# ECHDC2 Enoyl-CoA hydratase domain containing 2 in Oryctolagus cuniculus

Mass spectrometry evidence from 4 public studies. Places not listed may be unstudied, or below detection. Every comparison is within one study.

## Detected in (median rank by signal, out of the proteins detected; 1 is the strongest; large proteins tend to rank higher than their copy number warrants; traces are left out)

liver — rank 440 of 800 (3 studies, 400 to 660)
liver (Oryctolagus cuniculus with Rabbit haemorrhagic disease virus) — rank 670 of 1200 (1 study)
heart left ventricle — rank 1300 of 4300 (1 study)